VIT_10s0003g00890 (Mg-protoporphyrin IX chelatase), Vitis vinifera

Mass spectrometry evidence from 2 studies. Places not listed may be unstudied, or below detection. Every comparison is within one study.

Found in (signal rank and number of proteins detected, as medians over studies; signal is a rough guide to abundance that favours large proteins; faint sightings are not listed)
leaf  #320 of 2900 (1 study)
young leaf (Vitis vinifera with Grapevine red blotch virus)  #290 of 2400 (1 study)
leaf (Vitis vinifera with Grapevine red blotch virus)  #340 of 3000 (1 study)
young leaf  #360 of 2400 (1 study)
berry mesocarp  #490 of 1400 (1 study)
leaf petiole (Vitis vinifera with Grapevine red blotch virus)  #2000 of 4000 (1 study)
leaf petiole  #2200 of 3900 (1 study)

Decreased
veraison vs pre-veraison, in berry mesocarp of Niagara Rosada grapevine: 7.4-fold (n=3)
post-veraison vs pre-veraison, in berry mesocarp of Niagara Rosada grapevine: 19-fold (n=3)
post-veraison vs veraison, in berry mesocarp of Niagara Rosada grapevine: 2.4-fold (n=3)